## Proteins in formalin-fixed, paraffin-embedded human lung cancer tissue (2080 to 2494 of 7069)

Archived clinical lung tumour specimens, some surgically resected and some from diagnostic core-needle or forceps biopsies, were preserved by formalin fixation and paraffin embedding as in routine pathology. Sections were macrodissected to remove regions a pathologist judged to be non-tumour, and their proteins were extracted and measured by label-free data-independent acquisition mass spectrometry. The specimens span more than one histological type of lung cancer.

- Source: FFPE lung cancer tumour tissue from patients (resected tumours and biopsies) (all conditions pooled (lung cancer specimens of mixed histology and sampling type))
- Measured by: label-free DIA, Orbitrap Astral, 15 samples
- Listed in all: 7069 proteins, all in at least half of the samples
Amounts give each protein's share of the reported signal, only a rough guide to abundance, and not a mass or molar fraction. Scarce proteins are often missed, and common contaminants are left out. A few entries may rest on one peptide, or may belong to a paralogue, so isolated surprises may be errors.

2080. PFDN6 Prefoldin subunit 6; 57 ppm
2081. LRRFIP1 Leucine-rich repeat flightless-interacting protein 1; 57 ppm
2082. MARS1 Methionine--tRNA ligase, cytoplasmic; 57 ppm
2083. HDAC6 Protein deacetylase HDAC6; 57 ppm
2084. TAF6L TAF6-like RNA polymerase II p300/CBP-associated factor-associated factor 65 kDa subunit 6L; 57 ppm
2085. GZMK Granzyme K; 57 ppm
2086. CUL3 Cullin-3; 57 ppm
2087. ZFPL1 Zinc finger protein-like 1; 57 ppm
2088. HNRNPUL1 Heterogeneous nuclear ribonucleoprotein U-like protein 1; 57 ppm
2089. RBBP7 Histone-binding protein RBBP7; 57 ppm
2090. ISOC1 Isochorismatase domain-containing protein 1; 57 ppm
2091. SLC25A20 Mitochondrial carnitine/acylcarnitine carrier protein; 56 ppm
2092. COPS6 COP9 signalosome complex subunit 6; 56 ppm
2093. ALOX5 Polyunsaturated fatty acid 5-lipoxygenase; 56 ppm
2094. CTBP2 C-terminal-binding protein 2; 56 ppm
2095. LMF2 Lipase maturation factor 2; 56 ppm
2096. CYBRD1 Plasma membrane ascorbate-dependent reductase CYBRD1; 56 ppm
2097. TOP1 DNA topoisomerase 1; 56 ppm
2098. C8G Complement component C8 gamma chain; 56 ppm
2099. MRPL11 Large ribosomal subunit protein uL11m; 56 ppm
2100. COL8A2 Collagen alpha-2(VIII) chain; 56 ppm
2101. P3H4 Endoplasmic reticulum protein SC65; 56 ppm
2102. PLEKHO2 Pleckstrin homology domain-containing family O member 2; 56 ppm
2103. EMB Embigin; 56 ppm
2104. SLC25A16 Solute carrier family 25 member 16; 56 ppm
2105. FHL2 Four and a half LIM domains protein 2; 56 ppm
2106. ZFYVE1 Zinc finger FYVE domain-containing protein 1; 56 ppm
2107. CELF2 CUGBP Elav-like family member 2; 56 ppm
2108. TAP2 Antigen peptide transporter 2; 56 ppm
2109. COL12A1 Collagen alpha-1(XII) chain; 56 ppm
2110. PPID Peptidyl-prolyl cis-trans isomerase D; 56 ppm
2111. PEPD Xaa-Pro dipeptidase; 56 ppm
2112. MECP2 Methyl-CpG-binding protein 2; 56 ppm
2113. SCYL1 N-terminal kinase-like protein; 56 ppm
2114. PON1 Serum paraoxonase/arylesterase 1; 56 ppm
2115. RBBP9 Serine hydrolase RBBP9; 56 ppm
2116. CCDC124 Coiled-coil domain-containing protein 124; 56 ppm
2117. EDC3 Enhancer of mRNA-decapping protein 3; 55 ppm
2118. RAB32 Ras-related protein Rab-32; 55 ppm
2119. CCN5 CCN family member 5; 55 ppm
2120. WDR61 WD repeat domain 61; 55 ppm
2121. SP100 Nuclear autoantigen Sp-100; 55 ppm
2122. KPNA4 Importin subunit alpha-3; 55 ppm
2123. RICTOR Rapamycin-insensitive companion of mTOR; 55 ppm
2124. MCCC1 Methylcrotonoyl-CoA carboxylase subunit alpha, mitochondrial; 55 ppm
2125. VPS13C Intermembrane lipid transfer protein VPS13C; 55 ppm
2126. GMPR2 GMP reductase 2; 55 ppm
2127. KANK3 KN motif and ankyrin repeat domain-containing protein 3; 55 ppm
2128. PCBD2 Pterin-4-alpha-carbinolamine dehydratase 2; 55 ppm
2129. MAT2B Methionine adenosyltransferase 2 subunit beta; 55 ppm
2130. CPA3 Mast cell carboxypeptidase A; 55 ppm
2131. APOL2 Apolipoprotein L2; 55 ppm
2132. LMCD1 LIM and cysteine-rich domains protein 1; 55 ppm
2133. MAP2K1 Dual specificity mitogen-activated protein kinase kinase 1; 55 ppm
2134. PNN Pinin; 55 ppm
2135. GNPDA2 Glucosamine-6-phosphate deaminase 2; 55 ppm
2136. ZCCHC9 Zinc finger CCHC domain-containing protein 9; 55 ppm
2137. THY1 Thy-1 membrane glycoprotein; 55 ppm
2138. TSNAX Translin-associated protein X; 55 ppm
2139. CNOT9 CCR4-NOT transcription complex subunit 9; 55 ppm
2140. SRSF5 Serine/arginine-rich splicing factor 5; 55 ppm
2141. NME3 Nucleoside diphosphate kinase 3; 55 ppm
2142. PPP1R13L RelA-associated inhibitor; 55 ppm
2143. LIN7A Protein lin-7 homolog A; 55 ppm
2144. ROCK1 Rho-associated protein kinase 1; 55 ppm
2145. APOL1 Apolipoprotein L1; 55 ppm
2146. IGKV1-33 Immunoglobulin kappa variable 1-33; 55 ppm
2147. MAL2 Protein MAL2; 55 ppm
2148. EPB41L3 Band 4.1-like protein 3; 54 ppm
2149. SF3A2 Splicing factor 3A subunit 2; 54 ppm
2150. MMAB Corrinoid adenosyltransferase MMAB; 54 ppm
2151. NEK9 Serine/threonine-protein kinase Nek9; 54 ppm
2152. CCDC12 Coiled-coil domain-containing protein 12; 54 ppm
2153. MUC5B Mucin-5B; 54 ppm
2154. PPP1R18 Phostensin; 54 ppm
2155. SLC3A2 Amino acid transporter heavy chain SLC3A2; 54 ppm
2156. HDGFL3 Hepatoma-derived growth factor-related protein 3; 54 ppm
2157. ACADS Short-chain specific acyl-CoA dehydrogenase, mitochondrial; 54 ppm
2158. PRKAA1 5'-AMP-activated protein kinase catalytic subunit alpha-1; 54 ppm
2159. LAMTOR5 Ragulator complex protein LAMTOR5; 54 ppm
2160. TMEM201 Transmembrane protein 201; 54 ppm
2161. SRM Spermidine synthase; 54 ppm
2162. RWDD4 RWD domain-containing protein 4; 54 ppm
2163. GBA glucosylceramidase beta; 54 ppm
2164. CCNYL1 Cyclin-Y-like protein 1; 54 ppm
2165. WDFY1 WD repeat and FYVE domain-containing protein 1; 54 ppm
2166. RFK Riboflavin kinase; 54 ppm
2167. PPP1R12A Protein phosphatase 1 regulatory subunit 12A; 54 ppm
2168. LTBP3 Latent-transforming growth factor beta-binding protein 3; 54 ppm
2169. FKBP15 FK506-binding protein 15; 54 ppm
2170. DKC1 H/ACA ribonucleoprotein complex subunit DKC1; 54 ppm
2171. FOLR1 Folate receptor alpha; 54 ppm
2172. CSNK2B Casein kinase II subunit beta; 54 ppm
2173. GART Trifunctional purine biosynthetic protein adenosine-3; 54 ppm
2174. WRNIP1 ATPase WRNIP1; 54 ppm
2175. TIPRL TIP41-like protein; 54 ppm
2176. LAMC2 Laminin subunit gamma-2; 54 ppm
2177. FKBP10 Peptidyl-prolyl cis-trans isomerase FKBP10; 54 ppm
2178. SLC25A11 Mitochondrial 2-oxoglutarate/malate carrier protein; 54 ppm
2179. TSG101 Tumor susceptibility gene 101 protein; 54 ppm
2180. CLC Galectin-10; 54 ppm
2181. GSTM3 Glutathione S-transferase Mu 3; 53 ppm
2182. PKP3 Plakophilin-3; 53 ppm
2183. KYNU Kynureninase; 53 ppm
2184. USP36 Ubiquitin carboxyl-terminal hydrolase 36; 53 ppm
2185. RRS1 Ribosome biogenesis regulatory protein homolog; 53 ppm
2186. LARS1 Leucine--tRNA ligase, cytoplasmic; 53 ppm
2187. CHMP2B Charged multivesicular body protein 2b; 53 ppm
2188. DYNC1LI1 Cytoplasmic dynein 1 light intermediate chain 1; 53 ppm
2189. TBC1D2 TBC1 domain family member 2A; 53 ppm
2190. PPP3CA Protein phosphatase 3 catalytic subunit alpha; 53 ppm
2191. FAM98B Protein FAM98B; 53 ppm
2192. AP1M2 AP-1 complex subunit mu-2; 53 ppm
2193. ALDH3B1 Aldehyde dehydrogenase family 3 member B1; 53 ppm
2194. AP2A2 AP-2 complex subunit alpha-2; 53 ppm
2195. HMOX2 Heme oxygenase 2; 53 ppm
2196. RUFY1 RUN and FYVE domain-containing protein 1; 53 ppm
2197. NDUFS2 NADH dehydrogenase [ubiquinone] iron-sulfur protein 2, mitochondrial; 53 ppm
2198. PDLIM4 PDZ and LIM domain protein 4; 53 ppm
2199. RHEB GTP-binding protein Rheb; 53 ppm
2200. ME1 NADP-dependent malic enzyme; 53 ppm
2201. TMCO1 Calcium load-activated calcium channel; 53 ppm
2202. TOM1 Target of Myb1 membrane trafficking protein; 53 ppm
2203. DNAH2 Dynein axonemal heavy chain 2; 53 ppm
2204. NCSTN Nicastrin; 53 ppm
2205. NDUFB6 NADH dehydrogenase [ubiquinone] 1 beta subcomplex subunit 6; 53 ppm
2206. JUP Junction plakoglobin; 53 ppm
2207. H1-2 Histone H1.2; 53 ppm
2208. PTGES Prostaglandin E synthase; 53 ppm
2209. DHRS9 Dehydrogenase/reductase SDR family member 9; 53 ppm
2210. SUMO3 Small ubiquitin-related modifier 3; 53 ppm
2211. TNPO3 Transportin-3; 53 ppm
2212. AGT Angiotensinogen; 53 ppm
2213. ABI1 Abl interactor 1; 53 ppm
2214. MAD1L1 Mitotic spindle assembly checkpoint protein MAD1; 53 ppm
2215. TRMT6 tRNA (adenine(58)-N(1))-methyltransferase non-catalytic subunit TRM6; 53 ppm
2216. CMPK1 UMP-CMP kinase; 53 ppm
2217. APLP2 Amyloid beta precursor like protein 2; 52 ppm
2218. FCN1 Ficolin-1; 52 ppm
2219. HDAC2 Histone deacetylase 2; 52 ppm
2220. HMCN1 Hemicentin-1; 52 ppm
2221. RPRD1B Regulation of nuclear pre-mRNA domain-containing protein 1B; 52 ppm
2222. GPAA1 GPI-anchor transamidase component GPAA1; 52 ppm
2223. CISD2 CDGSH iron-sulfur domain-containing protein 2; 52 ppm
2224. MTAP S-methyl-5'-thioadenosine phosphorylase; 52 ppm
2225. CKAP5 Cytoskeleton-associated protein 5; 52 ppm
2226. MCU Calcium uniporter protein, mitochondrial; 52 ppm
2227. GABPB1 GA-binding protein subunit beta-1; 52 ppm
2228. DDX54 ATP-dependent RNA helicase DDX54; 52 ppm
2229. ANXA13 Annexin A13; 52 ppm
2230. GNPDA1 Glucosamine-6-phosphate deaminase 1; 52 ppm
2231. LAMTOR4 Ragulator complex protein LAMTOR4; 52 ppm
2232. FDX1 Adrenodoxin, mitochondrial; 52 ppm
2233. TP53I3 Quinone oxidoreductase PIG3; 52 ppm
2234. PCIF1 mRNA (2'-O-methyladenosine-N(6)-)-methyltransferase; 52 ppm
2235. UBA5 Ubiquitin-like modifier-activating enzyme 5; 52 ppm
2236. NIPSNAP3A Protein NipSnap homolog 3A; 52 ppm
2237. BAG3 BAG family molecular chaperone regulator 3; 52 ppm
2238. GYG1 Glycogenin-1; 52 ppm
2239. CHPF2 Chondroitin sulfate glucuronyltransferase; 52 ppm
2240. VPS26B Vacuolar protein sorting-associated protein 26B; 52 ppm
2241. TIAL1 Nucleolysin TIAR; 52 ppm
2242. NEBL Nebulette; 52 ppm
2243. ARMC1 Armadillo repeat-containing protein 1; 51 ppm
2244. WDR33 pre-mRNA 3' end processing protein WDR33; 51 ppm
2245. NUP107 Nuclear pore complex protein Nup107; 51 ppm
2246. PPIL1 Peptidyl-prolyl cis-trans isomerase-like 1; 51 ppm
2247. DYNC1LI2 Cytoplasmic dynein 1 light intermediate chain 2; 51 ppm
2248. GMPPA Mannose-1-phosphate guanylyltransferase regulatory subunit alpha; 51 ppm
2249. SEC24A Protein transport protein Sec24A; 51 ppm
2250. ACBD3 Golgi resident protein GCP60; 51 ppm
2251. TM9SF3 Transmembrane 9 superfamily member 3; 51 ppm
2252. SCO1 Protein SCO1 homolog, mitochondrial; 51 ppm
2253. SPAG9 C-Jun-amino-terminal kinase-interacting protein 4; 51 ppm
2254. ALCAM CD166 antigen; 51 ppm
2255. GCLC Glutamate--cysteine ligase catalytic subunit; 51 ppm
2256. CLIP1 CAP-Gly domain-containing linker protein 1; 51 ppm
2257. HTRA1 Serine protease HTRA1; 51 ppm
2258. MSR1 Macrophage scavenger receptor types I and II; 51 ppm
2259. LIG1 DNA ligase 1; 51 ppm
2260. CDC42EP4 Cdc42 effector protein 4; 51 ppm
2261. ALDH4A1 Delta-1-pyrroline-5-carboxylate dehydrogenase, mitochondrial; 51 ppm
2262. PMPCA Mitochondrial-processing peptidase subunit alpha; 51 ppm
2263. PCCB Propionyl-CoA carboxylase beta chain, mitochondrial; 51 ppm
2264. LYPLAL1 Lysophospholipase-like protein 1; 51 ppm
2265. PHGDH D-3-phosphoglycerate dehydrogenase; 51 ppm
2266. DBT Lipoamide acyltransferase component of branched-chain alpha-keto acid dehydrogenase complex, mitochondrial; 51 ppm
2267. IGLV3-9 Immunoglobulin lambda variable 3-9; 51 ppm
2268. XPO7 Exportin-7; 51 ppm
2269. C1orf198 Uncharacterized protein C1orf198; 51 ppm
2270. IGHV5-51 Immunoglobulin heavy variable 5-51; 51 ppm
2271. PDLIM3 PDZ and LIM domain protein 3; 51 ppm
2272. ABR Active breakpoint cluster region-related protein; 50 ppm
2273. IGHA2 Immunoglobulin heavy constant alpha 2; 50 ppm
2274. CAMK1 Calcium/calmodulin-dependent protein kinase type 1; 50 ppm
2275. IPO7 Importin-7; 50 ppm
2276. NRF1 Nuclear respiratory factor 1; 50 ppm
2277. VPS45 Vacuolar protein sorting-associated protein 45; 50 ppm
2278. FGD2 FYVE, RhoGEF and PH domain-containing protein 2; 50 ppm
2279. ELMO1 Engulfment and cell motility protein 1; 50 ppm
2280. COMMD9 COMM domain-containing protein 9; 50 ppm
2281. VPS13D Intermembrane lipid transfer protein VPS13D; 50 ppm
2282. MPZL1 Myelin protein zero-like protein 1; 50 ppm
2283. RSL1D1 Ribosomal L1 domain-containing protein 1; 50 ppm
2284. NSFL1C NSFL1 cofactor p47; 50 ppm
2285. CDH13 Cadherin-13; 50 ppm
2286. NPNT Nephronectin; 50 ppm
2287. SKIV2L Ski2 like RNA helicase; 50 ppm
2288. CDK5RAP3 CDK5 regulatory subunit-associated protein 3; 50 ppm
2289. SYNE1 Nesprin-1; 50 ppm
2290. TOMM7 Mitochondrial import receptor subunit TOM7 homolog; 50 ppm
2291. PPOX Protoporphyrinogen oxidase; 50 ppm
2292. ALDH1B1 Aldehyde dehydrogenase X, mitochondrial; 50 ppm
2293. GGCX Vitamin K-dependent gamma-carboxylase; 50 ppm
2294. PLA2G2A Phospholipase A2, membrane associated; 50 ppm
2295. PRPSAP2 Phosphoribosyl pyrophosphate synthase-associated protein 2; 50 ppm
2296. VPS37B Vacuolar protein sorting-associated protein 37B; 50 ppm
2297. ANTXR2 Anthrax toxin receptor 2; 49 ppm
2298. NECTIN2 Nectin-2; 49 ppm
2299. GNL3 Guanine nucleotide-binding protein-like 3; 49 ppm
2300. MEMO1 Protein MEMO1; 49 ppm
2301. SDCBP Syntenin-1; 49 ppm
2302. HLA-DMB HLA class II histocompatibility antigen, DM beta chain; 49 ppm
2303. CASKIN2 Caskin-2; 49 ppm
2304. TBL1XR1 F-box-like/WD repeat-containing protein TBL1XR1; 49 ppm
2305. PCNP PEST proteolytic signal-containing nuclear protein; 49 ppm
2306. PSMF1 Proteasome inhibitor PI31 subunit; 49 ppm
2307. CEMIP Cell migration-inducing and hyaluronan-binding protein; 49 ppm
2308. UBE2A Ubiquitin-conjugating enzyme E2 A; 49 ppm
2309. COA6 Cytochrome c oxidase assembly factor 6 homolog; 49 ppm
2310. PCCA Propionyl-CoA carboxylase alpha chain, mitochondrial; 49 ppm
2311. UBR5 E3 ubiquitin-protein ligase UBR5; 49 ppm
2312. SLC16A7 Monocarboxylate transporter 2; 49 ppm
2313. GIGYF2 GRB10-interacting GYF protein 2; 49 ppm
2314. INPP5D Phosphatidylinositol 3,4,5-trisphosphate 5-phosphatase 1; 49 ppm
2315. EPCAM Epithelial cell adhesion molecule; 49 ppm
2316. MAP2K2 Dual specificity mitogen-activated protein kinase kinase 2; 49 ppm
2317. CD5 T-cell surface glycoprotein CD5; 49 ppm
2318. PPIF Peptidyl-prolyl cis-trans isomerase F, mitochondrial; 49 ppm
2319. RNF2 E3 ubiquitin-protein ligase RING2; 49 ppm
2320. RABEP1 Rab GTPase-binding effector protein 1; 49 ppm
2321. MCFD2 Multiple coagulation factor deficiency protein 2; 49 ppm
2322. ABLIM1 Actin-binding LIM protein 1; 49 ppm
2323. ADH7 All-trans-retinol dehydrogenase [NAD(+)] ADH7; 49 ppm
2324. MAPK14 Mitogen-activated protein kinase 14; 49 ppm
2325. C1R Complement C1r subcomponent; 49 ppm
2326. LDLR Low-density lipoprotein receptor; 49 ppm
2327. LETM1 Mitochondrial proton/calcium exchanger protein; 49 ppm
2328. SRPRB Signal recognition particle receptor subunit beta; 49 ppm
2329. C8A Complement component C8 alpha chain; 49 ppm
2330. IGLV3-19 Immunoglobulin lambda variable 3-19; 49 ppm
2331. SORBS1 Sorbin and SH3 domain-containing protein 1; 49 ppm
2332. RDH14 Retinol dehydrogenase 14; 49 ppm
2333. PRCP Lysosomal Pro-X carboxypeptidase; 49 ppm
2334. RTN4IP1 NAD(P)H oxidoreductase RTN4IP1, mitochondrial; 49 ppm
2335. VPS25 Vacuolar protein-sorting-associated protein 25; 49 ppm
2336. DBN1 Drebrin; 49 ppm
2337. BCL7C B-cell CLL/lymphoma 7 protein family member C; 48 ppm
2338. NHP2 H/ACA ribonucleoprotein complex subunit 2; 48 ppm
2339. ZC3HAV1 Zinc finger CCCH-type antiviral protein 1; 48 ppm
2340. PSIP1 PC4 and SFRS1-interacting protein; 48 ppm
2341. MAEA E3 ubiquitin-protein transferase MAEA; 48 ppm
2342. CPT1A Carnitine O-palmitoyltransferase 1, liver isoform; 48 ppm
2343. LRRC8C Volume-regulated anion channel subunit LRRC8C; 48 ppm
2344. PGAM5 Serine/threonine-protein phosphatase PGAM5, mitochondrial; 48 ppm
2345. AGPAT3 1-acyl-sn-glycerol-3-phosphate acyltransferase gamma; 48 ppm
2346. UBE2V2 Ubiquitin-conjugating enzyme E2 variant 2; 48 ppm
2347. THRAP3 Thyroid hormone receptor-associated protein 3; 48 ppm
2348. VDAC3 Non-selective voltage-gated ion channel VDAC3; 48 ppm
2349. DCTN4 Dynactin subunit 4; 48 ppm
2350. TINAGL1 Tubulointerstitial nephritis antigen-like; 48 ppm
2351. EVPL Envoplakin; 48 ppm
2352. EPB41L2 Band 4.1-like protein 2; 48 ppm
2353. ACADL Long-chain specific acyl-CoA dehydrogenase, mitochondrial; 48 ppm
2354. DMXL2 DmX-like protein 2; 48 ppm
2355. AP3B1 AP-3 complex subunit beta-1; 48 ppm
2356. NDUFA10 NADH dehydrogenase [ubiquinone] 1 alpha subcomplex subunit 10, mitochondrial; 48 ppm
2357. VAMP7 Vesicle-associated membrane protein 7; 48 ppm
2358. AFG3L2 Mitochondrial inner membrane m-AAA protease component AFG3L2; 48 ppm
2359. BAG6 Large proline-rich protein BAG6; 48 ppm
2360. GGA2 ADP-ribosylation factor-binding protein GGA2; 48 ppm
2361. YOD1 Ubiquitin thioesterase OTU1; 48 ppm
2362. PPP2CB Serine/threonine-protein phosphatase 2A catalytic subunit beta isoform; 48 ppm
2363. MPC2 Mitochondrial pyruvate carrier 2; 48 ppm
2364. FXR2 RNA-binding protein FXR2; 48 ppm
2365. CMC4 Cx9C motif-containing protein 4; 48 ppm
2366. HTATIP2 Protein HTATIP2; 48 ppm
2367. CD109 CD109 antigen; 48 ppm
2368. IGHG4 Immunoglobulin heavy constant gamma 4; 48 ppm
2369. AKR1C3 Aldo-keto reductase family 1 member C3; 48 ppm
2370. BOD1L1 Biorientation of chromosomes in cell division protein 1-like 1; 48 ppm
2371. ITGA2 Integrin alpha-2; 48 ppm
2372. MTCH2 Mitochondrial carrier homolog 2; 48 ppm
2373. PNPO Pyridoxine-5'-phosphate oxidase; 47 ppm
2374. CHORDC1 Cysteine and histidine-rich domain-containing protein 1; 47 ppm
2375. NLRP13 NACHT, LRR and PYD domains-containing protein 13; 47 ppm
2376. CHD3 Chromodomain-helicase-DNA-binding protein 3; 47 ppm
2377. CASP7 Caspase-7; 47 ppm
2378. LAMP3 Lysosome-associated membrane glycoprotein 3; 47 ppm
2379. MRPS34 Small ribosomal subunit protein mS34; 47 ppm
2380. PABPC4 Polyadenylate-binding protein 4; 47 ppm
2381. FEN1 Flap endonuclease 1; 47 ppm
2382. NCLN BOS complex subunit NCLN; 47 ppm
2383. SNX27 Sorting nexin-27; 47 ppm
2384. ADSS2 Adenylosuccinate synthetase isozyme 2; 47 ppm
2385. TMTC3 Protein O-mannosyl-transferase TMTC3; 47 ppm
2386. PRKCA Protein kinase C alpha type; 47 ppm
2387. MATN2 Matrilin-2; 47 ppm
2388. ACOX1 Peroxisomal acyl-coenzyme A oxidase 1; 47 ppm
2389. XPO1 Exportin-1; 47 ppm
2390. SLC6A14 Sodium- and chloride-dependent neutral and basic amino acid transporter B(0+); 47 ppm
2391. KDSR 3-ketodihydrosphingosine reductase; 47 ppm
2392. COPG2 Coatomer subunit gamma-2; 47 ppm
2393. ADK Adenosine kinase; 47 ppm
2394. ZBTB8OS Protein archease; 47 ppm
2395. CLPP ATP-dependent Clp protease proteolytic subunit, mitochondrial; 47 ppm
2396. GIMAP4 GTPase IMAP family member 4; 47 ppm
2397. PDIA5 Protein disulfide-isomerase A5; 47 ppm
2398. SNRNP40 U5 small nuclear ribonucleoprotein 40 kDa protein; 47 ppm
2399. LUC7L2 Putative RNA-binding protein Luc7-like 2; 47 ppm
2400. SAMD9L Sterile alpha motif domain-containing protein 9-like; 47 ppm
2401. ERG28 Ergosterol biosynthetic protein 28 homolog; 47 ppm
2402. U2SURP U2 snRNP-associated SURP motif-containing protein; 47 ppm
2403. MMP23B Matrix metalloproteinase-23; 47 ppm
2404. CASK Peripheral plasma membrane protein CASK; 47 ppm
2405. UBA6 Ubiquitin-like modifier-activating enzyme 6; 47 ppm
2406. DNAJB6 DnaJ homolog subfamily B member 6; 46 ppm
2407. DNAJB1 DnaJ homolog subfamily B member 1; 46 ppm
2408. DHTKD1 2-oxoadipate dehydrogenase complex component E1; 46 ppm
2409. HYI Putative hydroxypyruvate isomerase; 46 ppm
2410. GLB1 Beta-galactosidase; 46 ppm
2411. ARID1A AT-rich interactive domain-containing protein 1A; 46 ppm
2412. IGFBP7 Insulin-like growth factor-binding protein 7; 46 ppm
2413. FLAD1 FAD synthase; 46 ppm
2414. GUCY1A2 Guanylate cyclase soluble subunit alpha-2; 46 ppm
2415. COPS3 COP9 signalosome complex subunit 3; 46 ppm
2416. TUBB2A Tubulin beta-2A chain; 46 ppm
2417. GAL3ST4 Galactose-3-O-sulfotransferase 4; 46 ppm
2418. BNC2 Zinc finger protein basonuclin-2; 46 ppm
2419. GALNT2 Polypeptide N-acetylgalactosaminyltransferase 2; 46 ppm
2420. USP19 Ubiquitin carboxyl-terminal hydrolase 19; 46 ppm
2421. GIT1 ARF GTPase-activating protein GIT1; 46 ppm
2422. CNPY3 Protein canopy homolog 3; 46 ppm
2423. CGN Cingulin; 46 ppm
2424. ZC3H13 Zinc finger CCCH domain-containing protein 13; 46 ppm
2425. RANGAP1 Ran GTPase-activating protein 1; 46 ppm
2426. CSK Tyrosine-protein kinase CSK; 46 ppm
2427. GPLD1 Phosphatidylinositol-glycan-specific phospholipase D; 46 ppm
2428. HS2ST1 Heparan sulfate 2-O-sulfotransferase 1; 46 ppm
2429. HEBP2 Heme-binding protein 2; 46 ppm
2430. ITGAV Integrin alpha-V; 46 ppm
2431. NDUFB9 NADH dehydrogenase [ubiquinone] 1 beta subcomplex subunit 9; 46 ppm
2432. PARN Poly(A)-specific ribonuclease PARN; 46 ppm
2433. PPP2R2A Serine/threonine-protein phosphatase 2A 55 kDa regulatory subunit B alpha isoform; 46 ppm
2434. ARMCX2 Armadillo repeat-containing X-linked protein 2; 46 ppm
2435. ENDOD1 Endonuclease domain-containing 1 protein; 46 ppm
2436. SEPTIN8 Septin-8; 46 ppm
2437. ARFIP1 Arfaptin-1; 46 ppm
2438. PYCR1 Pyrroline-5-carboxylate reductase 1, mitochondrial; 46 ppm
2439. ACSF2 Medium-chain acyl-CoA ligase ACSF2, mitochondrial; 46 ppm
2440. PMVK Phosphomevalonate kinase; 46 ppm
2441. CLCN3 H(+)/Cl(-) exchange transporter 3; 46 ppm
2442. ATP6V1F V-type proton ATPase subunit F; 46 ppm
2443. STAT6 Signal transducer and activator of transcription 6; 46 ppm
2444. ATP2B4 Plasma membrane calcium-transporting ATPase 4; 46 ppm
2445. NADK2 NAD kinase 2, mitochondrial; 46 ppm
2446. LRCH1 Leucine-rich repeat and calponin homology domain-containing protein 1; 46 ppm
2447. CHCHD2 Coiled-coil-helix-coiled-coil-helix domain-containing protein 2; 46 ppm
2448. IVNS1ABP Influenza virus NS1A-binding protein; 46 ppm
2449. OLFML1 Olfactomedin-like protein 1; 46 ppm
2450. REXO2 Oligoribonuclease, mitochondrial; 46 ppm
2451. GMPR GMP reductase 1; 46 ppm
2452. CD163 Scavenger receptor cysteine-rich type 1 protein M130; 46 ppm
2453. GPRC5A Retinoic acid-induced protein 3; 46 ppm
2454. ARHGEF7 Rho guanine nucleotide exchange factor 7; 45 ppm
2455. SH3BP1 SH3 domain-binding protein 1; 45 ppm
2456. GALNT1 Polypeptide N-acetylgalactosaminyltransferase 1; 45 ppm
2457. TFIP11 Tuftelin-interacting protein 11; 45 ppm
2458. FLNC Filamin-C; 45 ppm
2459. SCRN1 Secernin-1; 45 ppm
2460. PEF1 Peflin; 45 ppm
2461. PAK2 Serine/threonine-protein kinase PAK 2; 45 ppm
2462. ALDH1A3 Retinaldehyde dehydrogenase 3; 45 ppm
2463. HSBP1 Heat shock factor-binding protein 1; 45 ppm
2464. ABHD10 Palmitoyl-protein thioesterase ABHD10, mitochondrial; 45 ppm
2465. ARL1 ADP-ribosylation factor-like protein 1; 45 ppm
2466. IL21 Interleukin-21; 45 ppm
2467. ATP7A Copper-transporting ATPase 1; 45 ppm
2468. PRKRA Interferon-inducible double-stranded RNA-dependent protein kinase activator A; 45 ppm
2469. STT3B Dolichyl-diphosphooligosaccharide--protein glycosyltransferase subunit STT3B; 45 ppm
2470. MICOS13 MICOS complex subunit MIC13; 45 ppm
2471. DMTN Dematin; 45 ppm
2472. COPS5 COP9 signalosome complex subunit 5; 45 ppm
2473. TIGAR Fructose-2,6-bisphosphatase TIGAR; 45 ppm
2474. NDUFA9 NADH dehydrogenase [ubiquinone] 1 alpha subcomplex subunit 9, mitochondrial; 45 ppm
2475. RBMS2 RNA-binding motif, single-stranded-interacting protein 2; 45 ppm
2476. PLAC9 Placenta-specific protein 9; 45 ppm
2477. CACNA1G Voltage-dependent T-type calcium channel subunit alpha-1G; 45 ppm
2478. FAM50A Protein FAM50A; 45 ppm
2479. NBEAL2 Neurobeachin-like protein 2; 45 ppm
2480. MRPS33 Small ribosomal subunit protein mS33; 45 ppm
2481. DAB2 Disabled homolog 2; 45 ppm
2482. ATP6V1D V-type proton ATPase subunit D; 45 ppm
2483. NUP98 Nuclear pore complex protein Nup98-Nup96; 45 ppm
2484. LRIG1 Leucine-rich repeats and immunoglobulin-like domains protein 1; 45 ppm
2485. FLII Protein flightless-1 homolog; 45 ppm
2486. PDXDC1 Pyridoxal-dependent decarboxylase domain-containing protein 1; 45 ppm
2487. PTTG1IP Pituitary tumor-transforming gene 1 protein-interacting protein; 45 ppm
2488. GTF2A2 Transcription initiation factor IIA subunit 2; 45 ppm
2489. CPPED1 Serine/threonine-protein phosphatase CPPED1; 45 ppm
2490. MET Hepatocyte growth factor receptor; 45 ppm
2491. FCGR1A High affinity immunoglobulin gamma Fc receptor I; 45 ppm
2492. TRIM33 E3 ubiquitin-protein ligase TRIM33; 45 ppm
2493. RAB11FIP5 Rab11 family-interacting protein 5; 45 ppm
2494. PYM1 Partner of Y14 and mago; 45 ppm